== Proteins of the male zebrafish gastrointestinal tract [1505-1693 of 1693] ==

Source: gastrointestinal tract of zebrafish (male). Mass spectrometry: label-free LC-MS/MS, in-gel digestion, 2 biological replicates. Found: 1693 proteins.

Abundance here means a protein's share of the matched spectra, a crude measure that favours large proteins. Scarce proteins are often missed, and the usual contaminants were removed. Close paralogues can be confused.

• caprin1b (Caprin-1b); 0.013%
• exoc3 (Exocyst complex component 3); 0.013%
• ist1 (IST1 homolog); 0.013%
• si:ch211-251f6.6 (Fish-egg lectin-like isoform X1); 0.013%
• pex11b (Peroxisomal biogenesis factor 11 beta); 0.013%
• cog8 (Conserved oligomeric Golgi complex subunit 8); 0.013%
• echs1 (Enoyl-CoA hydratase, mitochondrial); 0.013%
• zgc:152753 (Uncharacterized protein LOC553486); 0.013%
• zgc:86794 (Uncharacterized protein LOC550490); 0.013%
• capns1a (Calpain small subunit 1a); 0.013%
• stx18 (Syntaxin-18); 0.013%
• eif3d (Eukaryotic translation initiation factor 3 subunit D); 0.013%
• ampd3b (AMP deaminase); 0.013%
• kpna1 (Importin subunit alpha); 0.013%
• nat10 (RNA cytidine acetyltransferase); 0.013%
• mat1a (S-adenosylmethionine synthase); 0.013%
• pygl (Alpha-1,4 glucan phosphorylase); 0.013%
• ifi44a7 (Interferon-induced protein 44); 0.013%
• skp1 (S-phase kinase-associated protein 1); 0.013%
• dpysl2b (Dihydropyrimidinase-related protein 2b isoform X1); 0.013%
• dus3l (tRNA-dihydrouridine(47) synthase); 0.013%
• cyp2j20 (Cytochrome P450 2J5 isoform X1); 0.013%
• kpna3 (Importin subunit alpha); 0.013%
• aprt (Adenine phosphoribosyltransferase); 0.013%
• xpo1b (Exportin-1 isoform X1); 0.013%
• zgc:123295 (Uncharacterized protein LOC641564 precursor); 0.013%
• adam17a (ADAM metallopeptidase domain 17a); 0.013%
• sec61al2 (Protein transport protein Sec61 subunit alpha-like 2); 0.013%
• zw10 (Centromere/kinetochore protein zw10 homolog); 0.012%
• eif3k (Eukaryotic translation initiation factor 3 subunit K); 0.012%
• smc3 (Structural maintenance of chromosomes protein); 0.012%
• cyp3c1 (unspecific monooxygenase); 0.012%
• heatr5a (HEAT repeat-containing protein 5A); 0.012%
• ifi44a5 (Interferon-induced protein 44); 0.012%
• cpsf3l (Integrator complex subunit 11); 0.012%
• rac1b (small monomeric GTPase); 0.012%
• rps5 (Small ribosomal subunit protein uS7); 0.012%
• pcna (Proliferating cell nuclear antigen); 0.012%
• acbd7 (Acbd7 protein); 0.012%
• mob1bb (MOB kinase activator 1Bb); 0.012%
• ndufs5 (NADH dehydrogenase [ubiquinone] iron-sulfur protein 5); 0.012%
• mt-nd4 (NADH-ubiquinone oxidoreductase chain 4); 0.012%
• golt1bb (Golgi transport 1Bb); 0.012%
• cyp1a (Cytochrome P450 1A); 0.012%
• mt-nd5 (NADH-ubiquinone oxidoreductase chain 5); 0.012%
• slc5a8 (Sodium-coupled monocarboxylate transporter 1); 0.012%
• rpl34 (Large ribosomal subunit protein eL34); 0.012%
• ppih (Peptidyl-prolyl cis-trans isomerase); 0.012%
• tspan15 (Tetraspanin); 0.012%
• abcf1 (ATP-binding cassette sub-family F member 1); 0.012%
• rhbdf1 (Inactive rhomboid protein 1); 0.012%
• hsd17b12b (Very-long-chain 3-oxoacyl-CoA reductase-B); 0.012%
• rbks (Ribokinase); 0.012%
• agxtb (Alanine--glyoxylate aminotransferase); 0.012%
• rpl11 (Large ribosomal subunit protein uL5); 0.012%
• rab4a (Ras-related protein Rab-4A); 0.012%
• arih1 (E3 ubiquitin-protein ligase arih1); 0.012%
• ap2m1b (AP-2 complex subunit mu-B); 0.012%
• ube2v2 (Ubiquitin-conjugating enzyme E2 variant 2); 0.012%
• ndufs8a (NADH dehydrogenase [ubiquinone] iron-sulfur protein 8, mitochondrial); 0.012%
• tph1a (tryptophan 5-monooxygenase); 0.012%
• chchd2 (Chchd2l protein); 0.012%
• sucla2 (Succinate--CoA ligase); 0.012%
• slc13a2 (Solute carrier family 13 (Sodium-dependent dicarboxylate transporter), member 2); 0.012%
• rad21a (Double-strand-break repair protein rad21 homolog A); 0.012%
• slc30a5 (Proton-coupled zinc antiporter SLC30A5); 0.012%
• slc38a7 (Sodium-coupled neutral amino acid transporter 7); 0.012%
• sfxn1 (Sidoreflexin); 0.012%
• eif3ha (Eukaryotic translation initiation factor 3 subunit H-A); 0.012%
• rab4b (Ras-related protein Rab-4B); 0.012%
• pdxdc1 (Pyridoxal-dependent decarboxylase domain-containing protein 1); 0.012%
• pxmp2 (Peroxisomal membrane protein 2); 0.012%
• tm9sf3 (Transmembrane 9 superfamily member); 0.012%
• cpt2 (Carnitine O-palmitoyltransferase 2, mitochondrial); 0.012%
• prpf19 (Pre-mRNA-processing factor 19); 0.012%
• hagh (Hydroxyacylglutathione hydrolase, mitochondrial); 0.012%
• ptp4a2b (Protein tyrosine phosphatase 4A2b); 0.012%
• coa7 (Cytochrome c oxidase assembly factor 7); 0.012%
• agr2 (Anterior gradient protein 2 homolog); 0.012%
• smx5 (U6 snRNA-associated Sm-like protein LSm2); 0.012%
• nelfcd (Negative elongation factor C/D); 0.012%
• ints3 (Integrator complex subunit 3); 0.012%
• pdia5 (Protein disulfide-isomerase A5); 0.012%
• pipox (Peroxisomal sarcosine oxidase); 0.012%
• paics (Bifunctional phosphoribosylaminoimidazole carboxylase/phosphoribosylaminoimidazole succinocarboxamide synthetase isoform X1); 0.012%
• si:ch211-210c8.6 (Uncharacterized protein si:ch211-210c8.6); 0.012%
• pik3c2a (Phosphatidylinositol 4-phosphate 3-kinase C2 domain-containing subunit alpha); 0.012%
• si:ch211-1a19.3 (Rho GTPase-activating protein gacN); 0.012%
• cox5ab (Cytochrome c oxidase subunit 5A, mitochondrial); 0.012%
• sec24c (SEC24 homolog C, COPII coat complex component); 0.012%
• ugl (malate synthase); 0.012%
• cryl1 (L-gulonate 3-dehydrogenase); 0.012%
• cyp2p6 (Cyp2j25 protein); 0.012%
• myo1c (Unconventional myosin-Ic); 0.012%
• msna (Moesin a); 0.012%
• irgf3 (Interferon-inducible GTPase 5); 0.012%
• snx1a (Sorting nexin-1); 0.012%
• ldha (L-lactate dehydrogenase A chain); 0.012%
• spink2.2 (Serine peptidase inhibitor, Kazal type 2, tandem duplicate 2); 0.012%
• heatr5b (HEAT repeat-containing protein 5B); 0.012%
• dgkaa (Diacylglycerol kinase); 0.012%
• kras (small monomeric GTPase); 0.012%
• ralgapb (Ral GTPase-activating protein subunit beta); 0.012%
• dock10 (Dedicator of cytokinesis protein 10 isoform X1); 0.012%
• aldh18a1 (Delta-1-pyrroline-5-carboxylate synthase); 0.012%
• nrd1a (Nardilysin); 0.012%
• cd74a (CD74 molecule, major histocompatibility complex, class II invariant chain a); 0.012%
• myo1eb (Osteoclast-stimulating factor 1); 0.012%
• idh3a (Isocitrate dehydrogenase); 0.012%
• arl1 (ADP-ribosylation factor-like protein 1); 0.012%
• akr1a1b (Aldo-keto reductase family 1 member A1-B); 0.012%
• enpp4 (Bis(5'-adenosyl)-triphosphatase enpp4); 0.012%
• glod5 (Glyoxalase domain-containing protein 5); 0.012%
• siae (Sialate O-acetylesterase precursor); 0.012%
• plex9.1 (exodeoxyribonuclease III); 0.012%
• vwf (von Willebrand factor); 0.012%
• si:ch211-133n4.9 (Endonuclease domain-containing 1 protein); 0.012%
• atl2 (Atl2 protein); 0.012%
• herc4 (Probable E3 ubiquitin-protein ligase HERC4); 0.012%
• vwa11 (von Willebrand factor A domain-containing protein 7); 0.012%
• tbcd (Tubulin-specific chaperone D); 0.012%
• evplb (Envoplakin); 0.012%
• si:dkey-103k4.2 (Uncharacterized protein si:dkey-103k4.2 isoform X1); 0.012%
• LOC100148751 (Uncharacterized protein isoform X1); 0.012%
• rps17 (Small ribosomal subunit protein eS17); 0.012%
• farp1 (FERM, ARHGEF and pleckstrin domain-containing protein 1); 0.012%
• parga (poly(ADP-ribose) glycohydrolase); 0.012%
• slc26a6.2 (Solute carrier family 26 member 6); 0.012%
• vwa8 (von Willebrand factor A domain-containing protein 8); 0.012%
• renbp (N-acylglucosamine 2-epimerase); 0.012%
• arhgap15 (Rho GTPase-activating protein 15); 0.012%
• impdh2 (Inosine-5'-monophosphate dehydrogenase 2); 0.012%
• atic (Bifunctional purine biosynthesis protein ATIC); 0.012%
• srrm1 (Serine/arginine repetitive matrix protein 1); 0.012%
• alg10 (Dol-P-Glc:Glc(2)Man(9)GlcNAc(2)-PP-Dol alpha-1,2-glucosyltransferase); 0.012%
• mcm6 (DNA replication licensing factor MCM6); 0.012%
• emc1 (ER membrane protein complex subunit 1); 0.012%
• rpl23a (Large ribosomal subunit protein uL23); 0.012%
• aldh16a1 (Aldehyde dehydrogenase 16 family, member A1); 0.012%
• sri (Sorcin); 0.012%
• chd4b (Chromodomain helicase DNA-binding protein 4b); 0.012%
• ttc27 (Tetratricopeptide repeat protein 27); 0.012%
• psmb8a (Proteasome subunit beta); 0.012%
• oxsr1a (non-specific serine/threonine protein kinase); 0.012%
• slc12a4 (Solute carrier family 12 member 4); 0.012%
• pnpla7a (Patatin-like phospholipase domain containing 7a); 0.012%
• si:ch73-236j9.2 (Si:ch73-236j9.2 isoform X1); 0.012%
• fnta (Protein farnesyltransferase/geranylgeranyltransferase type-1 subunit alpha); 0.012%
• pttg1ip2 (Pituitary tumor-transforming gene 1 protein-interacting protein); 0.012%
• exoc3l2b (Exocyst complex component 3-like protein 2 isoform X1); 0.012%
• sacs2 (Sacsin); 0.012%
• si:ch73-15n24.1 (Uncharacterized protein isoform X1); 0.012%
• dock6 (Dedicator of cytokinesis protein 7 isoform X1); 0.012%
• scaf8 (RNA binding motif protein 16-like); 0.012%
• itfg1 (T-cell immunomodulatory protein); 0.012%
• rad50 (DNA repair protein RAD50); 0.012%
• itgb4 (Integrin beta-4 isoform X1); 0.012%
• myo15b (Myosin XVB isoform X1); 0.012%
• cngk (Cyclic nucleotide-gated cation channel alpha-3-like isoform X1); 0.012%
• tmem120ab (Transmembrane protein 120A-like isoform X1); 0.012%
• tspan34b (Tetraspanin 35 isoform X1); 0.012%
• znf271 (Uncharacterized protein znf271 isoform X2); 0.012%
• ank3b (Ankyrin-3 isoform X1); 0.012%
• pnpt1 (polyribonucleotide nucleotidyltransferase); 0.011%, detected in 1 of 2
• ccdc90b (Coiled-coil domain-containing 90B); 0.011%, detected in 1 of 2
• gcsha (Glycine cleavage system H protein); 0.011%, detected in 1 of 2
• loc558876 (E3 ubiquitin-protein ligase RNF14); 0.011%, detected in 1 of 2
• LOC141375212 (Mucin-6-like); 0.011%, detected in 1 of 2
• cox6b1 (Cytochrome c oxidase subunit); 0.011%, detected in 1 of 2
• tmem167a (Protein kish-A); 0.011%, detected in 1 of 2
• casp3a (Caspase-3); 0.011%, detected in 1 of 2
• egfra (Receptor protein-tyrosine kinase); 0.011%, detected in 1 of 2
• ppp6c (Serine/threonine-protein phosphatase); 0.011%, detected in 1 of 2
• atp6v1h (V-type proton ATPase subunit H); 0.011%, detected in 1 of 2
• lmtk2 (Serine/threonine-protein kinase LMTK2); 0.011%, detected in 1 of 2
• htt (Huntingtin); 0.011%, detected in 1 of 2
• vps35l (VPS35 endosomal protein-sorting factor-like); 0.011%, detected in 1 of 2
• coch (Cochlin isoform X1); 0.011%, detected in 1 of 2
• pcyox1 (Prenylcysteine oxidase 1 isoform X1); 0.011%, detected in 1 of 2
• fam49ba (Uncharacterized protein isoform X1); 0.011%, detected in 1 of 2
• rmc1 (Regulator of MON1-CCZ1 complex); 0.011%, detected in 1 of 2
• muc5.3 (CTCK domain-containing protein); 0.011%, detected in 1 of 2
• itpr3 (Inositol 1,4,5-trisphosphate receptor); 0.011%, detected in 1 of 2
• LOC108179126 (GTPase IMAP family member 8); 0.011%, detected in 1 of 2
• atp8b5b (Phospholipid-transporting ATPase); 0.011%, detected in 1 of 2
• gna13a (Gna13a protein); 0.011%, detected in 1 of 2
• pygma (Alpha-1,4 glucan phosphorylase); 0.011%, detected in 1 of 2
• hyou1 (Hypoxia up-regulated protein 1); 0.011%, detected in 1 of 2
• thap12a (Prkrir protein); 0.011%, detected in 1 of 2